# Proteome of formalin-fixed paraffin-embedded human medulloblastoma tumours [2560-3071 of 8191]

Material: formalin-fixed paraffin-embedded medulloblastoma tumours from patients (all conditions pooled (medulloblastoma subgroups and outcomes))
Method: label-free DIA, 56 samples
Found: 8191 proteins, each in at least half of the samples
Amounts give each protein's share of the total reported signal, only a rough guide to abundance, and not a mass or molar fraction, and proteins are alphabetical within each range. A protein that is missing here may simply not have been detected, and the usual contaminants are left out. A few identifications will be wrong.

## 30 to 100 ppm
gene	protein_name
AAAS	Aladin
ABCB7	Iron-sulfur clusters transporter ABCB7, mitochondrial
ABCD3	ATP-binding cassette sub-family D member 3
ABRAXAS2	BRISC complex subunit Abraxas 2
ACAD9	Complex I assembly factor ACAD9, mitochondrial
ACSL1	Long-chain-fatty-acid--CoA ligase 1
ACTR10	Actin-related protein 10
ADAM10	Disintegrin and metalloproteinase domain-containing protein 10
ADO	2-aminoethanethiol dioxygenase
AGO3	Protein argonaute-3
AHCYL1	S-adenosylhomocysteine hydrolase-like protein 1
AIMP2	Aminoacyl tRNA synthase complex-interacting multifunctional protein 2
AKAP12	A-kinase anchor protein 12
AKAP17A	A-kinase anchor protein 17A
AKAP8	A-kinase anchor protein 8
ALDH1L2	Mitochondrial 10-formyltetrahydrofolate dehydrogenase
ALKBH5	RNA demethylase ALKBH5
ALS2	Alsin
AMBP	Protein AMBP
AOC3	Amine oxidase [copper-containing] 3
AP1S2	AP-1 complex subunit sigma-2
AP3M2	AP-3 complex subunit mu-2
AP3S1	AP-3 complex subunit sigma-1
APCS	Serum amyloid P-component
APOO	MICOS complex subunit MIC26
ARAP1	Arf-GAP with Rho-GAP domain, ANK repeat and PH domain-containing protein 1
ARF6	ADP-ribosylation factor 6
ARFGAP3	ADP-ribosylation factor GTPase-activating protein 3
ARFIP1	Arfaptin-1
ARID2	AT-rich interactive domain-containing protein 2
ARL2	ADP-ribosylation factor-like protein 2
ARMC8	Armadillo repeat-containing protein 8
ARPP19	cAMP-regulated phosphoprotein 19
ARSB	Arylsulfatase B
ASMTL	Probable bifunctional dTTP/UTP pyrophosphatase/methyltransferase protein
ASNS	Asparagine synthetase [glutamine-hydrolyzing]
ATP1B2	Sodium/potassium-transporting ATPase subunit beta-2
ATRX	Transcriptional regulator ATRX
ATXN2	Ataxin-2
AUH	Methylglutaconyl-CoA hydratase, mitochondrial
BABAM2	BRISC and BRCA1-A complex member 2
BACC1	BPTF-associated chromatin complex component 1
BCAS3	BCAS3 microtubule associated cell migration factor
BCL2L1	Bcl-2-like protein 1
BDH1	D-beta-hydroxybutyrate dehydrogenase, mitochondrial
BMS1	Ribosome biogenesis protein BMS1 homolog
BRD3	Bromodomain-containing protein 3
BRD4	Bromodomain-containing protein 4
BTF3	Transcription factor BTF3
C11orf54	Ester hydrolase C11orf54
C9	Complement component C9
CAMK2B	Calcium/calmodulin-dependent protein kinase type II subunit beta
CAMK2G	Calcium/calmodulin-dependent protein kinase type II subunit gamma
CAPG	Macrophage-capping protein
CARS2	Probable cysteine--tRNA ligase, mitochondrial
CASP3	Caspase-3
CAVIN1	Caveolae-associated protein 1
CBR3	Carbonyl reductase [NADPH] 3
CC2D1A	Coiled-coil and C2 domain-containing protein 1A
CCDC47	PAT complex subunit CCDC47
CCDC88A	Girdin
CD5L	CD5 antigen-like
CDC40	Pre-mRNA-processing factor 17
CDIPT	CDP-diacylglycerol--inositol 3-phosphatidyltransferase
CDK1	Cyclin-dependent kinase 1
CDK5RAP3	CDK5 regulatory subunit-associated protein 3
CDKN2C	Cyclin-dependent kinase 4 inhibitor C
CENPC	Centromere protein C
CEP41	Centrosomal protein of 41 kDa
CHGA	Chromogranin-A
CHN2	Beta-chimaerin
CISD2	CDGSH iron-sulfur domain-containing protein 2
CLPTM1L	Lipid scramblase CLPTM1L
CLUH	Clustered mitochondria protein homolog
CNN1	Calponin-1
COG1	Conserved oligomeric Golgi complex subunit 1
COG8	Conserved oligomeric Golgi complex subunit 8
COL15A1	Collagen alpha-1(XV) chain
COMMD3	COMM domain-containing protein 3
CPOX	Oxygen-dependent coproporphyrinogen-III oxidase, mitochondrial
CPT1A	Carnitine O-palmitoyltransferase 1, liver isoform
CPT2	Carnitine O-palmitoyltransferase 2, mitochondrial
CPVL	Probable serine carboxypeptidase CPVL
CSRP1	Cysteine and glycine-rich protein 1
CTNND2	Catenin delta-2
CTPS2	CTP synthase 2
CTTNBP2NL	CTTNBP2 N-terminal-like protein
CUL2	Cullin-2
CWF19L1	CWF19-like protein 1
CXXC1	CXXC-type zinc finger protein 1
CYP27A1	Sterol 26-hydroxylase, mitochondrial
DAB2IP	Disabled homolog 2-interacting protein
DAD1	Dolichyl-diphosphooligosaccharide--protein glycosyltransferase subunit DAD1
DCUN1D1	DCN1-like protein 1
DDHD2	Triacylglycerol hydrolase DDHD2
DDX54	ATP-dependent RNA helicase DDX54
DES	Desmin
DHX40	Probable ATP-dependent RNA helicase DHX40
DHX8	ATP-dependent RNA helicase DHX8
DNAJB11	DnaJ homolog subfamily B member 11
DNAJB2	DnaJ homolog subfamily B member 2
DNASE2	Deoxyribonuclease-2-alpha
DOCK4	Dedicator of cytokinesis protein 4
DPF2	Zinc finger protein ubi-d4
DPP6	A-type potassium channel modulatory protein DPP6
DR1	Protein Dr1
DRG1	Developmentally-regulated GTP-binding protein 1
DUSP12	Dual specificity protein phosphatase 12
DYNLL2	Dynein light chain 2, cytoplasmic
EBNA1BP2	Probable rRNA-processing protein EBP2
EEA1	Early endosome antigen 1
EFL1	Elongation factor-like GTPase 1
EHMT1	Histone-lysine N-methyltransferase EHMT1
EIF2B2	Translation initiation factor eIF2B subunit beta
EIF3J	Eukaryotic translation initiation factor 3 subunit J
ELAC2	Zinc phosphodiesterase ELAC protein 2
ELMO2	Engulfment and cell motility protein 2
ELMOD2	ELMO domain-containing protein 2
EMC4	ER membrane protein complex subunit 4
EMC7	Endoplasmic reticulum membrane protein complex subunit 7
EMC8	ER membrane protein complex subunit 8
EML6	Echinoderm microtubule-associated protein-like 6
ENTPD1	Ectonucleoside triphosphate diphosphohydrolase 1
EPHX2	Bifunctional epoxide hydrolase 2
EPN1	Epsin-1
EVL	Ena/VASP-like protein
EXOC6B	Exocyst complex component 6B
EXOSC4	Exosome complex component RRP41
EXOSC5	Exosome complex component RRP46
EXOSC9	Exosome complex component RRP45
FABP3	Fatty acid-binding protein, heart
FAHD2A	Oxaloacetate tautomerase FAHD2A, mitochondrial
FAM3C	Protein FAM3C
FBXL18	F-box/LRR-repeat protein 18
FERMT2	Fermitin family homolog 2
FIBP	Acidic fibroblast growth factor intracellular-binding protein
FIZ1	Flt3-interacting zinc finger protein 1
FKBP8	Peptidyl-prolyl cis-trans isomerase FKBP8
FMR1	Fragile X messenger ribonucleoprotein 1
FOCAD	Focadhesin
FOXK2	Forkhead box protein K2
FTSJ3	pre-rRNA 2'-O-ribose RNA methyltransferase FTSJ3
FUNDC2	FUN14 domain-containing protein 2
GAK	Cyclin-G-associated kinase
GALNT1	Polypeptide N-acetylgalactosaminyltransferase 1
GAN	Gigaxonin
GCLM	Glutamate--cysteine ligase regulatory subunit
GEMIN5	Gem-associated protein 5
GFPT1	Glutamine--fructose-6-phosphate aminotransferase [isomerizing] 1
GHDC	GH3 domain-containing protein
GIGYF2	GRB10-interacting GYF protein 2
GLCE	D-glucuronyl C5-epimerase
GLS	Glutaminase kidney isoform, mitochondrial
GNB2	Guanine nucleotide-binding protein G(I)/G(S)/G(T) subunit beta-2
GP1BA	Platelet glycoprotein Ib alpha chain
GPD1	Glycerol-3-phosphate dehydrogenase [NAD(+)], cytoplasmic
GPX3	Glutathione peroxidase 3
GSDME	Gasdermin-E
GSTK1	Glutathione S-transferase kappa 1
GTF2F1	General transcription factor IIF subunit 1
GYS1	Glycogen [starch] synthase, muscle
H2AC21	Histone H2A type 2-B
H6PD	GDH/6PGL endoplasmic bifunctional protein
HECW2	E3 ubiquitin-protein ligase HECW2
HIP1	Huntingtin-interacting protein 1
HLA-C	HLA class I histocompatibility antigen, C alpha chain
HMGA1	High mobility group protein HMG-I/HMG-Y
HPCA	Neuron-specific calcium-binding protein hippocalcin
HS1BP3	HCLS1-binding protein 3
HSD17B12	Very-long-chain 3-oxoacyl-CoA reductase
HTATSF1	17S U2 SnRNP complex component HTATSF1
IBA57	Iron-sulfur cluster assembly factor IBA57, mitochondrial
IDH3G	Isocitrate dehydrogenase [NAD] subunit gamma, mitochondrial
IDI1	Isopentenyl-diphosphate Delta-isomerase 1
IGHG3	Immunoglobulin heavy constant gamma 3
IGHV3-49	Immunoglobulin heavy variable 3-49
IGKV1-5	Immunoglobulin kappa variable 1-5
IGSF3	Immunoglobulin superfamily member 3
IMP3	U3 small nucleolar ribonucleoprotein protein IMP3
INF2	Inverted formin-2
INPP5F	Phosphatidylinositide phosphatase SAC2
INTS3	Integrator complex subunit 3
INTS5	Integrator complex subunit 5
IPO4	Importin-4
IQGAP2	Ras GTPase-activating-like protein IQGAP2
IRF2BP2	Interferon regulatory factor 2-binding protein 2
IST1	IST1 homolog
ITGA6	Integrin alpha-6
ITPA	Inosine triphosphate pyrophosphatase
IVNS1ABP	Influenza virus NS1A-binding protein
KANK2	KN motif and ankyrin repeat domain-containing protein 2
KIF1B	Kinesin-like protein KIF1B
KIF3A	Kinesin-like protein KIF3A
KIFAP3	Kinesin-associated protein 3
KMT2A	Histone-lysine N-methyltransferase 2A
KSR1	Kinase suppressor of Ras 1
LAGE3	EKC/KEOPS complex subunit LAGE3
LCLAT1	Lysocardiolipin acyltransferase 1
LIG1	DNA ligase 1
LIN7A	Protein lin-7 homolog A
LMCD1	LIM and cysteine-rich domains protein 1
LPP	Lipoma-preferred partner
LRBA	Lipopolysaccharide-responsive and beige-like anchor protein
LRRC57	Leucine-rich repeat-containing protein 57
LSM14A	Protein LSM14 homolog A
LSM14B	Protein LSM14 homolog B
LXN	Latexin
LYSMD1	LysM and putative peptidoglycan-binding domain-containing protein 1
MACROD1	ADP-ribose glycohydrolase MACROD1
MAD1L1	Mitotic spindle assembly checkpoint protein MAD1
MAN2B1	Lysosomal alpha-mannosidase
MAP2K6	Dual specificity mitogen-activated protein kinase kinase 6
MARK3	MAP/microtubule affinity-regulating kinase 3
MAU2	MAU2 chromatid cohesion factor homolog
MBD3	Methyl-CpG-binding domain protein 3
MBP	Myelin basic protein
MCCC1	Methylcrotonoyl-CoA carboxylase subunit alpha, mitochondrial
MCMBP	Mini-chromosome maintenance complex-binding protein
MCRIP1	Mapk-regulated corepressor-interacting protein 1
MCU	Calcium uniporter protein, mitochondrial
MDN1	Midasin
ME3	NADP-dependent malic enzyme, mitochondrial
MED17	Mediator of RNA polymerase II transcription subunit 17
MEN1	Menin
MEPCE	7SK snRNA methylphosphate capping enzyme
METAP2	Methionine aminopeptidase 2
METTL13	eEF1A lysine and N-terminal methyltransferase
METTL16	RNA N(6)-adenosine-methyltransferase METTL16
METTL26	Methyltransferase-like 26
MFAP4	Microfibril-associated glycoprotein 4
Mgu	Uroporphyrinogen-III synthase
MIA3	Transport and Golgi organization protein 1 homolog
MMAB	Corrinoid adenosyltransferase MMAB
MMP9	Matrix metalloproteinase-9
MOCS3	Adenylyltransferase and sulfurtransferase MOCS3
MORF4L2	Mortality factor 4-like protein 2
MPI	Mannose-6-phosphate isomerase
MPP1	55 kDa erythrocyte membrane protein
MPP2	MAGUK p55 subfamily member 2
MPP3	MAGUK p55 subfamily member 3
MPRIP	Myosin phosphatase Rho-interacting protein
MRC2	C-type mannose receptor 2
MRPL16	Large ribosomal subunit protein uL16m
MRPL18	Large ribosomal subunit protein uL18m
MRPL22	Large ribosomal subunit protein uL22m
MRPL39	Large ribosomal subunit protein mL39
MRPL4	Large ribosomal subunit protein uL4m
MRPS16	Small ribosomal subunit protein bS16m
MRPS18A	Large ribosomal subunit protein mL66
MRRF	Ribosome-recycling factor, mitochondrial
MTMR2	Phosphatidylinositol-3,5-bisphosphate 3-phosphatase MTMR2
MTX1	Metaxin-1
MTX2	Metaxin-2
MVB12A	Multivesicular body subunit 12A
MYL6B	Myosin light chain 6B
MYOF	Myoferlin
NAA10	N-alpha-acetyltransferase 10
NAA35	N-alpha-acetyltransferase 35, NatC auxiliary subunit
NAGA	Alpha-N-acetylgalactosaminidase
NAPG	Gamma-soluble NSF attachment protein
NBAS	NBAS subunit of NRZ tethering complex
NBEA	Neurobeachin
NBN	Nibrin
NCAM2	Neural cell adhesion molecule 2
NDRG1	Protein NDRG1
NDUFAF3	NADH dehydrogenase [ubiquinone] 1 alpha subcomplex assembly factor 3
NDUFB3	NADH dehydrogenase [ubiquinone] 1 beta subcomplex subunit 3
NDUFB5	NADH dehydrogenase [ubiquinone] 1 beta subcomplex subunit 5, mitochondrial
NDUFC2	NADH dehydrogenase [ubiquinone] 1 subunit C2
NELFB	Negative elongation factor B
NELFE	Negative elongation factor E
NEMF	Ribosome quality control complex subunit NEMF
NENF	Neudesin
NEO1	Neogenin
NFU1	NFU1 iron-sulfur cluster scaffold homolog, mitochondrial
NFYB	Nuclear transcription factor Y subunit beta
NGLY1	Peptide-N(4)-(N-acetyl-beta-glucosaminyl)asparagine amidase
NISCH	Nischarin
NLE1	Notchless protein homolog 1
NLRX1	NLR family member X1
NOL3	Nucleolar protein 3
NOP9	Nucleolar protein 9
NPEPL1	Probable aminopeptidase NPEPL1
NR2C2	Nuclear receptor subfamily 2 group C member 2
NSD3	Histone-lysine N-methyltransferase NSD3
NTRK3	NT-3 growth factor receptor
NUDCD1	NudC domain-containing protein 1
NUDCD3	NudC domain-containing protein 3
NUDT16L1	Tudor-interacting repair regulator protein
NUDT19	Acyl-coenzyme A diphosphatase NUDT19
NUFIP2	FMR1-interacting protein NUFIP2
NUP37	Nucleoporin Nup37
NUP58	Nucleoporin p58/p45
OCIAD2	OCIA domain-containing protein 2
OSTF1	Osteoclast-stimulating factor 1
PAF1	RNA polymerase II-associated factor 1 homolog
PAN2	PAN2-PAN3 deadenylation complex catalytic subunit PAN2
PCBD2	Pterin-4-alpha-carbinolamine dehydratase 2
PDF	Peptide deformylase, mitochondrial
PDHX	Pyruvate dehydrogenase protein X component, mitochondrial
PDK1	[Pyruvate dehydrogenase (acetyl-transferring)] kinase isozyme 1, mitochondrial
PDLIM7	PDZ and LIM domain protein 7
PDPR	Pyruvate dehydrogenase phosphatase regulatory subunit, mitochondrial
PGAP1	GPI inositol-deacylase
PGP	Glycerol-3-phosphate phosphatase
PHF2	Lysine-specific demethylase PHF2
PI4K2A	Phosphatidylinositol 4-kinase type 2-alpha
PICALM	Phosphatidylinositol-binding clathrin assembly protein
PIH1D1	PIH1 domain-containing protein 1
PITRM1	Presequence protease, mitochondrial
PKHD1L1	Fibrocystin-L
PLBD2	Putative phospholipase B-like 2
PLCB3	1-phosphatidylinositol 4,5-bisphosphate phosphodiesterase beta-3
PLGRKT	Plasminogen receptor (KT)
PLS3	Plastin-3
PLXNA2	Plexin-A2
PLXNA3	Plexin-A3
POLD2	DNA polymerase delta subunit 2
POLR2L	DNA-directed RNA polymerases I, II, and III subunit RPABC5
POLR3A	DNA-directed RNA polymerase III subunit RPC1
POLR3C	DNA-directed RNA polymerase III subunit RPC3
PPFIA3	Liprin-alpha-3
PPIL3	Peptidyl-prolyl cis-trans isomerase-like 3
PPIL4	Peptidyl-prolyl cis-trans isomerase-like 4
PPP1CC	Serine/threonine-protein phosphatase PP1-gamma catalytic subunit
PPP1R14B	Protein phosphatase 1 regulatory subunit 14B
PPP1R8	Nuclear inhibitor of protein phosphatase 1
PPP1R9B	Neurabin-2
PPP2R5B	Serine/threonine-protein phosphatase 2A 56 kDa regulatory subunit beta isoform
PPP2R5C	Serine/threonine-protein phosphatase 2A 56 kDa regulatory subunit gamma isoform
PPWD1	Peptidylprolyl isomerase domain and WD repeat-containing protein 1
PREB	Guanine nucleotide-exchange factor SEC12
PRNP	Major prion protein
PROS1	Vitamin K-dependent protein S
PRPF39	Pre-mRNA-processing factor 39
PRPSAP1	Phosphoribosyl pyrophosphate synthase-associated protein 1
PRRC1	Protein PRRC1
PRRC2C	Protein PRRC2C
PRTFDC1	Phosphoribosyltransferase domain-containing protein 1
PRTN3	Myeloblastin
PRUNE1	Exopolyphosphatase PRUNE1
PSMB8	Proteasome subunit beta type-8
PSMB9	Proteasome subunit beta type-9
PSMD10	26S proteasome non-ATPase regulatory subunit 10
PSME3	Proteasome activator complex subunit 3
PSME4	Proteasome activator complex subunit 4
PTBP3	Polypyrimidine tract-binding protein 3
PTCD3	Small ribosomal subunit protein mS39
PTGDS	Prostaglandin-H2 D-isomerase
PTGFRN	Prostaglandin F2 receptor negative regulator
PTPRA	Receptor-type tyrosine-protein phosphatase alpha
PUS7	Pseudouridylate synthase 7 homolog
PWP1	Periodic tryptophan protein 1 homolog
PYCR2	Pyrroline-5-carboxylate reductase 2
QRICH1	Transcriptional regulator QRICH1
RAB23	Ras-related protein Rab-23
RAB2B	Ras-related protein Rab-2B
RAB4B	Ras-related protein Rab-4B
RAB5A	Ras-related protein Rab-5A
RALGAPA1	Ral GTPase-activating protein subunit alpha-1
RAP1GAP2	Rap1 GTPase-activating protein 2
RAP2B	Ras-related protein Rap-2b
RBBP7	Histone-binding protein RBBP7
RBM28	RNA-binding protein 28
RBM6	RNA-binding protein 6
RELCH	RAB11-binding protein RELCH
REPS1	RalBP1-associated Eps domain-containing protein 1
RER1	Protein RER1
RFC2	Replication factor C subunit 2
RFX3	Transcription factor RFX3
RHOB	Rho-related GTP-binding protein RhoB
RIOX1	Ribosomal oxygenase 1
RNASEH2C	Ribonuclease H2 subunit C
RNF214	RING finger protein 214
RNF220	E3 ubiquitin-protein ligase RNF220
RNGTT	mRNA-capping enzyme
ROCK2	Rho-associated protein kinase 2
ROGDI	Protein rogdi homolog
RP2	Protein XRP2
RPL36A	Large ribosomal subunit protein eL42
RPL37	Large ribosomal subunit protein eL37
RPP25L	Ribonuclease P protein subunit p25-like protein
RPRD2	Regulation of nuclear pre-mRNA domain-containing protein 2
RPS15	Small ribosomal subunit protein uS19
RPS27L	Ribosomal protein eS27-like
RPTOR	Regulatory-associated protein of mTOR
RRAS	Ras-related protein R-Ras
RRP1B	Ribosomal RNA processing protein 1 homolog B
RRS1	Ribosome biogenesis regulatory protein homolog
RSBN1	Lysine-specific demethylase 9
S100A11	Protein S100-A11
SAMD1	Sterile alpha motif domain-containing protein 1
SCAF4	SR-related and CTD-associated factor 4
SDSL	Serine dehydratase-like
SEH1L	Nucleoporin SEH1
SEL1L	Protein sel-1 homolog 1
SELENOF	Selenoprotein F
SENP3	Sentrin-specific protease 3
SEPSECS	O-phosphoseryl-tRNA(Sec) selenium transferase
SEPTIN10	Septin-10
SESTD1	SEC14 domain and spectrin repeat-containing protein 1
SF3B5	Splicing factor 3B subunit 5
SH3BGRL2	SH3 domain-binding glutamic acid-rich-like protein 2
SHMT1	Serine hydroxymethyltransferase, cytosolic
SHOC2	Leucine-rich repeat protein SHOC-2
SIGMAR1	Sigma non-opioid intracellular receptor 1
SIRT2	NAD-dependent protein deacetylase sirtuin-2
SLC12A2	Solute carrier family 12 member 2
SLC25A20	Mitochondrial carnitine/acylcarnitine carrier protein
SLC27A1	Long-chain fatty acid transport protein 1
SLC27A4	Long-chain fatty acid transport protein 4
SLK	STE20-like serine/threonine-protein kinase
SMAD2	Mothers against decapentaplegic homolog 2
SMAD5	Mothers against decapentaplegic homolog 5
SMARCC1	SWI/SNF complex subunit SMARCC1
SMARCD3	SWI/SNF-related matrix-associated actin-dependent regulator of chromatin subfamily D member 3
SMC2	Structural maintenance of chromosomes protein 2
SMC4	Structural maintenance of chromosomes protein 4
SMG8	Nonsense-mediated mRNA decay factor SMG8
SMNDC1	Survival of motor neuron-related-splicing factor 30
SMYD5	Protein-lysine N-trimethyltransferase SMYD5
SNRNP27	U4/U6.U5 small nuclear ribonucleoprotein 27 kDa protein
SNX5	Sorting nexin-5
SOD3	Extracellular superoxide dismutase [Cu-Zn]
SORT1	Sortilin
SPECC1L	Cytospin-A
SPTLC1	Serine palmitoyltransferase 1
SRBD1	S1 RNA-binding domain-containing protein 1
SRCAP	Helicase SRCAP
SRCIN1	SRC kinase signaling inhibitor 1
SRPK2	SRSF protein kinase 2
SRPRB	Signal recognition particle receptor subunit beta
SRSF12	Serine/arginine-rich splicing factor 12
SSU72	RNA polymerase II subunit A C-terminal domain phosphatase SSU72
STAU2	Double-stranded RNA-binding protein Staufen homolog 2
STK24	Serine/threonine-protein kinase 24
STOML2	Stomatin-like protein 2, mitochondrial
STRIP1	Striatin-interacting protein 1
STRN	Striatin
STX16	Syntaxin-16
SUDS3	Sin3 histone deacetylase corepressor complex component SDS3
SUOX	Sulfite oxidase, mitochondrial
SVBP	Small vasohibin-binding protein
SYNE1	Nesprin-1
TAB1	TGF-beta-activated kinase 1 and MAP3K7-binding protein 1
TAPT1	Transmembrane anterior posterior transformation protein 1 homolog
TFCP2	Alpha-globin transcription factor CP2
TGFBRAP1	Transforming growth factor-beta receptor-associated protein 1
THAP11	THAP domain-containing protein 11
THEM6	Protein THEM6
THUMPD3	tRNA (guanine(6)-N(2))-methyltransferase THUMP3
TIMM10	Mitochondrial import inner membrane translocase subunit Tim10
TIMM44	Mitochondrial import inner membrane translocase subunit TIM44
TINAGL1	Tubulointerstitial nephritis antigen-like
TJP2	Tight junction protein 2
TMED1	Transmembrane emp24 domain-containing protein 1
TMED5	Transmembrane emp24 domain-containing protein 5
TMEM109	Voltage-gated monoatomic cation channel TMEM109
TMEM205	Transmembrane protein 205
TMEM209	Transmembrane protein 209
TMEM230	Transmembrane protein 230
TMEM30A	Cell cycle control protein 50A
TMLHE	Trimethyllysine dioxygenase, mitochondrial
TNPO3	Transportin-3
TNRC18	Trinucleotide repeat-containing gene 18 protein
TOM1	Target of Myb1 membrane trafficking protein
TPPP	Tubulin polymerization-promoting protein
TRAPPC6B	Trafficking protein particle complex subunit 6B
TRAPPC9	Trafficking protein particle complex subunit 9
TRIP12	E3 ubiquitin-protein ligase TRIP12
TRMT1	tRNA (guanine(26)-N(2))-dimethyltransferase
TSC2	Tuberin
TSC22D1	TSC22 domain family protein 1
TSR1	Pre-rRNA-processing protein TSR1 homolog
TTC38	Tetratricopeptide repeat protein 38
TTC5	Tetratricopeptide repeat protein 5
TUSC3	Dolichyl-diphosphooligosaccharide--protein glycosyltransferase subunit TUSC3
TYMP	Thymidine phosphorylase
UBE2S	Ubiquitin-conjugating enzyme E2 S
UBE3C	Ubiquitin-protein ligase E3C
UBL4A	Ubiquitin-like protein 4A
UBR5	E3 ubiquitin-protein ligase UBR5
UCHL3	Ubiquitin carboxyl-terminal hydrolase isozyme L3
UPF2	Regulator of nonsense transcripts 2
USP13	Ubiquitin carboxyl-terminal hydrolase 13
USP19	Ubiquitin carboxyl-terminal hydrolase 19
VCPIP1	Deubiquitinating protein VCPIP1
VPS28	Vacuolar protein sorting-associated protein 28 homolog
VPS33A	Vacuolar protein sorting-associated protein 33A
VPS33B	Vacuolar protein sorting-associated protein 33B
VPS53	Vacuolar protein sorting-associated protein 53 homolog
WASHC5	WASH complex subunit 5
WDR43	WD repeat-containing protein 43
WDR47	WD repeat-containing protein 47
WDR70	WD repeat-containing protein 70
WDR91	WD repeat-containing protein 91
WIPF1	WAS/WASL-interacting protein family member 1
WIPI2	WD repeat domain phosphoinositide-interacting protein 2
WNK2	Serine/threonine-protein kinase WNK2
WTAP	Pre-mRNA-splicing regulator WTAP
XPC	DNA repair protein complementing XP-C cells
XRN1	5'-3' exoribonuclease 1
YY1	Transcriptional repressor protein YY1
ZC3H11A	Zinc finger CCCH domain-containing protein 11A
ZC3H13	Zinc finger CCCH domain-containing protein 13
ZC3H18	Zinc finger CCCH domain-containing protein 18
ZC3H4	Zinc finger CCCH domain-containing protein 4
ZFP91	E3 ubiquitin-protein ligase ZFP91
ZMYM4	Zinc finger MYM-type protein 4
ZNF24	Zinc finger protein 24
ZNF316	Zinc finger protein 316
ZNF579	Zinc finger protein 579